**Ugt37A3 (UDP-glycosyltransferase family 37 member A3) in Drosophila melanogaster**

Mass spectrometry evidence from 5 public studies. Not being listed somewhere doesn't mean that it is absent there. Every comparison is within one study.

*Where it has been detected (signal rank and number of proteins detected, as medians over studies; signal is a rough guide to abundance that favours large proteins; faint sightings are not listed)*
- midgut: rank 1100 of 2400 (1 study)
- larva: rank 1900 of 5100 (2 studies, 1400 to 2300)
- prepupa: rank 3300 of 6900 (1 study)

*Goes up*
- heterozygous dilp1 mutation vs mtDNA mutator alone — whole third instar Drosophila melanogaster larvae — 2.4-fold (n=4)
- Lsp2 knockdown vs control — Drosophila melanogaster prepupae — 5.5-fold (n=6)

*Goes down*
- P. entomophila infection (16 h) vs uninfected — dissected guts of adult male Drosophila melanogaster — 1.6-fold (n=5)
- P. entomophila infection (16 h) vs uninfected — dissected guts of adult female Drosophila melanogaster — 1.6-fold (n=5)
- salm knockdown vs wild type — indirect flight muscles of adult Drosophila melanogaster — 2.3-fold (n=2)

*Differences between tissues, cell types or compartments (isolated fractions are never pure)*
- jump muscle vs flight muscle — Drosophila melanogaster — 4.9-fold lower (n=2)